== Os01g0772800 Signal recognition particle 54 kDa protein, Oryza sativa ==

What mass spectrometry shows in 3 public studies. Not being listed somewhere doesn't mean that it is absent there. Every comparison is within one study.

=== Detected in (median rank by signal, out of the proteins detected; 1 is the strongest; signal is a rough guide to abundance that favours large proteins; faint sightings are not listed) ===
- seed | no. 290 of 6000 (1 study)
- leaf | no. 1100 of 7700 (2 studies, 510 to 1600)
- seedling | no. 2200 of 4200 (1 study)

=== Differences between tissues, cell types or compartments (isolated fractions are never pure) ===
- seed vs leaf, in Oryza sativa: 2.2× higher (n=3)